**CTHT_m000310 (Cytochrome c oxidase subunit 2), Chaetomium thermophilum**

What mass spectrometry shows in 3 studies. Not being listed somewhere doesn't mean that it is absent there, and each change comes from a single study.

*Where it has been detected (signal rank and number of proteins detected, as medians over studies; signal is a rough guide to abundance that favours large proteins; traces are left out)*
cultured cells	rank 720 of 5000 (1 study)
mycelium	rank 2500 of 3700 (1 study)

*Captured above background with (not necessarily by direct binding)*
SND3-TwinStrep/CCDC47-FLAG pull-down vs wild-type control pull-down, in anti-FLAG pull-downs from Chaetomium thermophilum membranes: 2.4× (n=4)